Rattus norvegicus Pik3cb, Phosphatidylinositol 4,5-bisphosphate 3-kinase catalytic subunit beta isoform [Q9Z1L0]

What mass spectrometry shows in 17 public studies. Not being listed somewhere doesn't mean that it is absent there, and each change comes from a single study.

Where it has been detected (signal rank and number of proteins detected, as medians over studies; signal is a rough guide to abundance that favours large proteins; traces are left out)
• urine — rank 1200 of 1900 (1 study)
• frontal cortex — rank 3000 of 6700 (1 study)
• lateral septum — rank 2300 of 3800 (1 study)
• hippocampus — rank 3200 of 7300 (2 studies, 3000 to 3400)
• liver — rank 2600 of 4600 (3 studies, 2300 to 4700)
• right ventricle — rank 3000 of 5300 (1 study)
• NR8383 cells — rank 3200 of 6000 (1 study)
• spinal cord — rank 3400 of 6200 (3 studies, 3300 to 3400)
• cultured neuronal cells — rank 3400 of 6300 (1 study)
• left ventricle — rank 3400 of 5400 (1 study)
• trigeminal ganglion — rank 3300 of 4800 (1 study)
• right atrium — rank 3700 of 5700 (1 study)
• neurointermediate lobe of pituitary — rank 4800 of 7000 (1 study)

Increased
• angiotumoroid (tumor cells plus microvascular fragments) vs microvascular fragment spheroid [angiotumoroids of primary rat breast tumor cells co-cultured with adipose-derived microvascular fragments in low-attachment culture vs spheroids of rat adipose-derived microvascular fragments grown in low-attachment culture]: 1.7x (n=4)